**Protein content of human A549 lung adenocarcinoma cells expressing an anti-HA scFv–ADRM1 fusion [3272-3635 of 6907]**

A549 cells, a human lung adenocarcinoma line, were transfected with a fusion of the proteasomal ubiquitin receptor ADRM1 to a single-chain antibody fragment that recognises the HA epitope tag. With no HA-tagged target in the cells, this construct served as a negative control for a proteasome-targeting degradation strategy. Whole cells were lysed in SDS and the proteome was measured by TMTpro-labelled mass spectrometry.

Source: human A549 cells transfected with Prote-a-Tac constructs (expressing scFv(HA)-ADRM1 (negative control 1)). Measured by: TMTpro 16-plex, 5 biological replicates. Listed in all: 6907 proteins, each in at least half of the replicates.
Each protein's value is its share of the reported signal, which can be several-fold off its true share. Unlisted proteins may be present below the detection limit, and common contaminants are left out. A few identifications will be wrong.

• FKBP11 [Q9NYL4] | 57 ppm
• PTPRA [P18433] | 57 ppm
• VPS52 [Q8N1B4] | 57 ppm
• FBXO22 [Q8NEZ5] | 57 ppm
• NDE1 [Q9NXR1] | 57 ppm
• ATP6V0D1 [P61421] | 57 ppm
• MED13L [Q71F56] | 57 ppm
• PDE4D [Q08499] | 57 ppm
• ZFC3H1 [O60293] | 57 ppm
• NOM1 [Q5C9Z4] | 57 ppm
• CDC42EP4 [Q9H3Q1] | 57 ppm
• LLGL2 [Q6P1M3] | 57 ppm
• USP19 [O94966] | 57 ppm
• OSTF1 [Q92882] | 57 ppm
• MCRIP1 [C9JLW8] | 57 ppm
• ELMO1 [Q92556] | 57 ppm
• NOSIP [Q9Y314] | 57 ppm
• ABHD14B [Q96IU4] | 57 ppm
• TCF20 [Q9UGU0] | 57 ppm
• NDUFB9 [Q9Y6M9] | 57 ppm
• LSM12 [Q3MHD2] | 57 ppm
• USP3 [Q9Y6I4] | 56 ppm
• TRIM34 [Q9BYJ4] | 56 ppm
• PLPBP [O94903] | 56 ppm
• ATP6AP1 [Q15904] | 56 ppm
• KRI1 [Q8N9T8] | 56 ppm
• CYP51A1 [Q16850] | 56 ppm
• RIPK1 [Q13546] | 56 ppm
• CDC123 [O75794] | 56 ppm
• SDSL [Q96GA7] | 56 ppm
• SRGAP1 [Q7Z6B7] | 56 ppm
• ARHGEF11 [O15085] | 56 ppm
• MRPL50 [Q8N5N7] | 56 ppm
• CDKN2AIPNL [Q96HQ2] | 56 ppm
• GMPPA [Q96IJ6] | 56 ppm
• SRCAP [Q6ZRS2] | 56 ppm
• RER1 [O15258] | 56 ppm
• PXN [P49023] | 56 ppm
• MYD88 [Q99836] | 56 ppm
• CKMT1A [P12532] | 56 ppm
• SRPK2 [P78362] | 56 ppm
• M6PR [P20645] | 56 ppm
• NES [P48681] | 56 ppm
• STXBP4 [Q6ZWJ1] | 56 ppm
• AFF4 [Q9UHB7] | 56 ppm
• MMUT [P22033] | 56 ppm
• WAC [Q9BTA9] | 56 ppm
• DNPH1 [O43598] | 56 ppm
• UBE2K [P61086] | 55 ppm
• EHMT2 [Q96KQ7] | 55 ppm
• SLC16A1 [P53985] | 55 ppm
• FAM3C [Q92520] | 55 ppm
• RABEP2 [Q9H5N1] | 55 ppm
• TIA1 [P31483] | 55 ppm
• WBP2 [Q969T9] | 55 ppm
• DENND10 [Q8TCE6] | 55 ppm
• ACOX3 [O15254] | 55 ppm
• BRD3 [Q15059] | 55 ppm
• HABP4 [Q5JVS0] | 55 ppm
• PPM1A [P35813] | 55 ppm
• MRPL2 [Q5T653] | 55 ppm
• PANK4 [Q9NVE7] | 55 ppm
• RBMS2 [Q15434] | 55 ppm
• BUB1B [O60566] | 55 ppm
• CTTNBP2NL [Q9P2B4] | 55 ppm
• SLC7A11 [Q9UPY5] | 55 ppm
• RAB32 [Q13637] | 55 ppm
• EIF2AK4 [Q9P2K8] | 55 ppm
• NSUN5 [Q96P11] | 55 ppm
• PBRM1 [Q86U86] | 55 ppm
• GNAI3 [P08754] | 55 ppm
• SH3GLB2 [Q9NR46] | 55 ppm
• IQSEC1 [Q6DN90] | 55 ppm
• ERGIC3 [Q9Y282] | 55 ppm
• TRAPPC12 [Q8WVT3] | 55 ppm
• SMAD4 [Q13485] | 55 ppm
• ATF7 [P17544] | 55 ppm
• ATP5ME [P56385] | 55 ppm
• NACC1 [Q96RE7] | 55 ppm
• TMEM126A [Q9H061] | 54 ppm
• NTMT1 [Q9BV86] | 54 ppm
• HDGFL3 [Q9Y3E1] | 54 ppm
• CASKIN2 [Q8WXE0] | 54 ppm
• AMOT [Q4VCS5] | 54 ppm
• MAP3K20 [Q9NYL2] | 54 ppm
• SEC24D [O94855] | 54 ppm
• KIF2C [Q99661] | 54 ppm
• TDP2 [O95551] | 54 ppm
• BCAS2 [O75934] | 54 ppm
• CD47 [Q08722] | 54 ppm
• FIS1 [Q9Y3D6] | 54 ppm
• EIF2B5 [Q13144] | 54 ppm
• RUSF1 [Q96GQ5] | 54 ppm
• COMMD1 [Q8N668] | 54 ppm
• HAUS4 [Q9H6D7] | 54 ppm
• WDR45B [Q5MNZ6] | 54 ppm
• HMGN5 [P82970] | 54 ppm
• ASL [P04424] | 54 ppm
• HAUS3 [Q68CZ6] | 54 ppm
• CANT1 [Q8WVQ1] | 54 ppm
• PIGO [Q8TEQ8] | 54 ppm
• GLYR1 [Q49A26] | 54 ppm
• REXO2 [Q9Y3B8] | 54 ppm
• NOP53 [Q9NZM5] | 54 ppm
• MTERF3 [Q96E29] | 54 ppm
• IBTK [Q9P2D0] | 54 ppm
• CORO7 [P57737] | 54 ppm
• VPS33A [Q96AX1] | 54 ppm
• BCAP29 [Q9UHQ4] | 54 ppm
• FMNL2 [Q96PY5] | 54 ppm
• GPATCH1 [Q9BRR8] | 54 ppm
• LCMT1 [Q9UIC8] | 54 ppm
• ABCB8 [Q9NUT2] | 53 ppm
• PPIL4 [Q8WUA2] | 53 ppm
• POLR2C [P19387] | 53 ppm
• FBXL18 [Q96ME1] | 53 ppm
• ERLEC1 [Q96DZ1] | 53 ppm
• NDUFB8 [O95169] | 53 ppm
• ANO10 [Q9NW15] | 53 ppm
• APOBEC3B [Q9UH17] | 53 ppm
• ARL1 [P40616] | 53 ppm
• FDX1 [P10109] | 53 ppm
• PRXL2A [Q9BRX8] | 53 ppm
• LTV1 [Q96GA3] | 53 ppm
• GALNT14 [Q96FL9] | 53 ppm
• ZWILCH [Q9H900] | 53 ppm
• ACAD11 [Q709F0] | 53 ppm
• GOPC [Q9HD26] | 53 ppm
• WRNIP1 [Q96S55] | 53 ppm
• ABRAXAS2 [Q15018] | 53 ppm
• TRIM24 [O15164] | 53 ppm
• PRKCD [Q05655] | 53 ppm
• PM20D2 [Q8IYS1] | 53 ppm
• APPL2 [Q8NEU8] | 53 ppm
• RBBP9 [O75884] | 53 ppm
• APC [P25054] | 53 ppm
• PMS1 [P54277] | 53 ppm
• ASMTL [O95671] | 53 ppm
• SLC35A4 [L0R6Q1] | 53 ppm
• CWC27 [Q6UX04] | 53 ppm
• PCYT2 [Q99447] | 53 ppm
• NIT1 [Q86X76] | 53 ppm
• HPGD [P15428] | 53 ppm
• CGGBP1 [Q9UFW8] | 53 ppm
• DHPS [P49366] | 53 ppm
• SURF4 [O15260] | 53 ppm
• CSNK1G1 [Q9HCP0] | 53 ppm
• ARHGAP29 [Q52LW3] | 53 ppm
• HNF4A [P41235] | 53 ppm
• HCCS [P53701] | 53 ppm
• TMED5 [Q9Y3A6] | 52 ppm
• NSA2 [O95478] | 52 ppm
• TRAPPC4 [Q9Y296] | 52 ppm
• TSEN2 [Q8NCE0] | 52 ppm
• SPG21 [Q9NZD8] | 52 ppm
• AAGAB [Q6PD74] | 52 ppm
• SNRPD1 [P62314] | 52 ppm
• SYNGR2 [O43760] | 52 ppm
• SFXN3 [Q9BWM7] | 52 ppm
• COG2 [Q14746] | 52 ppm
• INTS13 [Q9NVM9] | 52 ppm
• VEZT [Q9HBM0] | 52 ppm
• L2HGDH [Q9H9P8] | 52 ppm
• MIEN1 [Q9BRT3] | 52 ppm
• THOC7 [Q6I9Y2] | 52 ppm
• MAFG [O15525] | 52 ppm
• TMEM70 [Q9BUB7] | 52 ppm
• THYN1 [Q9P016] | 52 ppm
• FNDC3A [Q9Y2H6] | 52 ppm
• MPDZ [O75970] | 52 ppm
• CUTA [O60888] | 52 ppm
• FAR1 [Q8WVX9] | 52 ppm
• GRB7 [Q14451] | 52 ppm
• CHEK2 [O96017] | 52 ppm
• ERCC4 [Q92889] | 52 ppm
• MSRA [Q9UJ68] | 52 ppm
• PELO [Q9BRX2] | 52 ppm
• MYO19 [Q96H55] | 52 ppm
• JUNB [P17275] | 52 ppm
• SPCS3 [P61009] | 52 ppm
• GPAA1 [O43292] | 52 ppm
• DDI2 [Q5TDH0] | 52 ppm
• SCAF1 [Q9H7N4] | 52 ppm
• DDAH1 [O94760] | 52 ppm
• FERMT1 [Q9BQL6] | 52 ppm
• DDX49 [Q9Y6V7] | 52 ppm
• GOLPH3L [Q9H4A5] | 51 ppm
• NECAP2 [Q9NVZ3] | 51 ppm
• OSBPL1A [Q9BXW6] | 51 ppm
• GPD1L [Q8N335] | 51 ppm
• PARP10 [Q53GL7] | 51 ppm
• ARMC6 [Q6NXE6] | 51 ppm
• RBM5 [P52756] | 51 ppm
• WDR62 [O43379] | 51 ppm
• MSTO1 [Q9BUK6] | 51 ppm
• ASCC2 [Q9H1I8] | 51 ppm
• SCO1 [O75880] | 51 ppm
• FAT1 [Q14517] | 51 ppm
• COMMD3 [Q9UBI1] | 51 ppm
• MORF4L1 [Q9UBU8] | 51 ppm
• GINS2 [Q9Y248] | 51 ppm
• RNF113A [O15541] | 51 ppm
• FHL1 [Q13642] | 51 ppm
• RPP38 [P78345] | 51 ppm
• OFD1 [O75665] | 51 ppm
• POMP [Q9Y244] | 51 ppm
• ISCU [Q9H1K1] | 51 ppm
• GLE1 [Q53GS7] | 51 ppm
• LPCAT3 [Q6P1A2] | 51 ppm
• MRPL10 [Q7Z7H8] | 51 ppm
• IMPA1 [P29218] | 51 ppm
• MRC2 [Q9UBG0] | 51 ppm
• C8orf33 [Q9H7E9] | 51 ppm
• COX7C [P15954] | 51 ppm
• HAX1 [O00165] | 51 ppm
• DDAH2 [O95865] | 51 ppm
• UFM1 [P61960] | 51 ppm
• CSNK2B [P67870] | 51 ppm
• SMARCD2 [Q92925] | 51 ppm
• CBL [P22681] | 51 ppm
• MFN1 [Q8IWA4] | 51 ppm
• CYB5R1 [Q9UHQ9] | 50 ppm
• RPA3 [P35244] | 50 ppm
• RHBDF2 [Q6PJF5] | 50 ppm
• EMC8 [O43402] | 50 ppm
• DPH6 [Q7L8W6] | 50 ppm
• PKN1 [Q16512] | 50 ppm
• MTHFS [P49914] | 50 ppm
• ARPIN [Q7Z6K5] | 50 ppm
• WDR91 [A4D1P6] | 50 ppm
• AAMDC [Q9H7C9] | 50 ppm
• SBF1 [O95248] | 50 ppm
• HMGN4 [O00479] | 50 ppm
• DENND1A [Q8TEH3] | 50 ppm
• PAAF1 [Q9BRP4] | 50 ppm
• CENPB [P07199] | 50 ppm
• ETFDH [Q16134] | 50 ppm
• AGPAT5 [Q9NUQ2] | 50 ppm
• EIPR1 [Q53HC9] | 50 ppm
• TTI2 [Q6NXR4] | 50 ppm
• MOSPD2 [Q8NHP6] | 50 ppm
• BRI3BP [Q8WY22] | 50 ppm
• IRF7 [Q92985] | 50 ppm
• ITGA5 [P08648] | 50 ppm
• ATP6V1G1 [O75348] | 50 ppm
• SUSD2 [Q9UGT4] | 50 ppm
• RAMAC [Q9BTL3] | 50 ppm
• MFN2 [O95140] | 50 ppm
• SPTY2D1 [Q68D10] | 50 ppm
• CDH1 [P12830] | 50 ppm
• UBP1 [Q9NZI7] | 50 ppm
• DCUN1D1 [Q96GG9] | 50 ppm
• TRMT61A [Q96FX7] | 50 ppm
• DUS2 [Q9NX74] | 50 ppm
• ARIH1 [Q9Y4X5] | 50 ppm
• DUSP12 [Q9UNI6] | 50 ppm
• ALG5 [Q9Y673] | 50 ppm
• OTUD4 [Q01804] | 50 ppm
• QDPR [P09417] | 50 ppm
• LMAN2L [Q9H0V9] | 50 ppm
• SHCBP1 [Q8NEM2] | 50 ppm
• PARG [Q86W56] | 50 ppm
• TOPBP1 [Q92547] | 50 ppm
• MED15 [Q96RN5] | 50 ppm
• COG1 [Q8WTW3] | 50 ppm
• KIF20A [O95235] | 50 ppm
• MRPL46 [Q9H2W6] | 50 ppm
• DPYSL3 [Q14195] | 49 ppm
• SMG9 [Q9H0W8] | 49 ppm
• SIRT1 [Q96EB6] | 49 ppm
• FDFT1 [P37268] | 49 ppm
• TSEN34 [Q9BSV6] | 49 ppm
• USP13 [Q92995] | 49 ppm
• IRGQ [Q8WZA9] | 49 ppm
• TSPYL1 [Q9H0U9] | 49 ppm
• DNAJB14 [Q8TBM8] | 49 ppm
• CERS2 [Q96G23] | 49 ppm
• CHMP6 [Q96FZ7] | 49 ppm
• UBE2S [Q16763] | 49 ppm
• C2CD5 [Q86YS7] | 49 ppm
• RAD1 [O60671] | 49 ppm
• COQ9 [O75208] | 49 ppm
• YTHDC1 [Q96MU7] | 49 ppm
• ATP11C [Q8NB49] | 49 ppm
• MRPL55 [Q7Z7F7] | 49 ppm
• LANCL2 [Q9NS86] | 49 ppm
• PPP2R5C [Q13362] | 49 ppm
• ATP5MJ [P56378] | 49 ppm
• MAN2B1 [O00754] | 49 ppm
• GOLGA7 [Q7Z5G4] | 49 ppm
• KCTD9 [Q7L273] | 49 ppm
• TAB1 [Q15750] | 49 ppm
• MYADM [Q96S97] | 49 ppm
• CTSZ [Q9UBR2] | 49 ppm
• PITHD1 [Q9GZP4] | 49 ppm
• COL18A1 [P39060] | 49 ppm
• SPAG5 [Q96R06] | 49 ppm
• CDK13 [Q14004] | 49 ppm
• KIF13A [Q9H1H9] | 49 ppm
• COMMD10 [Q9Y6G5] | 49 ppm
• INTS6 [Q9UL03] | 49 ppm
• GATAD2B [Q8WXI9] | 49 ppm
• ADGRG6 [Q86SQ4] | 49 ppm
• RARS2 [Q5T160] | 49 ppm
• AGAP3 [Q96P47] | 48 ppm
• CDH2 [P19022] | 48 ppm
• ORC4 [O43929] | 48 ppm
• ACOT13 [Q9NPJ3] | 48 ppm
• CXADR [P78310] | 48 ppm
• PRKRIP1 [Q9H875] | 48 ppm
• PPT1 [P50897] | 48 ppm
• KCTD12 [Q96CX2] | 48 ppm
• NDUFA2 [O43678] | 48 ppm
• CHD2 [O14647] | 48 ppm
• UBXN7 [O94888] | 48 ppm
• DPYSL5 [Q9BPU6] | 48 ppm
• FUNDC2 [Q9BWH2] | 48 ppm
• CHCHD6 [Q9BRQ6] | 48 ppm
• CTSL [P07711] | 48 ppm
• SELENOF [O60613] | 48 ppm
• IVD [P26440] | 48 ppm
• BCS1L [Q9Y276] | 48 ppm
• SPAG1 [Q07617] | 48 ppm
• NVL [O15381] | 48 ppm
• AVL9 [Q8NBF6] | 48 ppm
• SYPL1 [Q16563] | 48 ppm
• DCUN1D5 [Q9BTE7] | 48 ppm
• EIF4A2 [Q14240] | 48 ppm
• FAM136A [Q96C01] | 48 ppm
• SYVN1 [Q86TM6] | 48 ppm
• HAGH [Q16775] | 48 ppm
• SLAIN2 [Q9P270] | 48 ppm
• RSPRY1 [Q96DX4] | 48 ppm
• NDUFA11 [Q86Y39] | 48 ppm
• H6PD [O95479] | 48 ppm
• STK10 [O94804] | 48 ppm
• ARHGEF40 [Q8TER5] | 48 ppm
• TEX264 [Q9Y6I9] | 47 ppm
• MAPT [P10636] | 47 ppm
• MAP7D2 [Q96T17] | 47 ppm
• VPS13A [Q96RL7] | 47 ppm
• CSNK1D [P48730] | 47 ppm
• SRA1 [Q9HD15] | 47 ppm
• MTCH1 [Q9NZJ7] | 47 ppm
• USP40 [Q9NVE5] | 47 ppm
• ZFYVE19 [Q96K21] | 47 ppm
• MTR [Q99707] | 47 ppm
• PRKAB1 [Q9Y478] | 47 ppm
• RHOT2 [Q8IXI1] | 47 ppm
• NSMCE4A [Q9NXX6] | 47 ppm
• ENOPH1 [Q9UHY7] | 47 ppm
• CCNK [O75909] | 47 ppm
• RPS6KA1 [Q15418] | 47 ppm
• PAFAH1B2 [P68402] | 47 ppm
• COX7A2 [P14406] | 47 ppm
• UBL4A [P11441] | 47 ppm
• MRPL47 [Q9HD33] | 47 ppm
• UNC93B1 [Q9H1C4] | 47 ppm
• ATPAF1 [Q5TC12] | 47 ppm
• PHKA1 [P46020] | 47 ppm
• GPX1 [P07203] | 47 ppm
• RPF1 [Q9H9Y2] | 47 ppm
• FRG1 [Q14331] | 47 ppm
• TRUB1 [Q8WWH5] | 47 ppm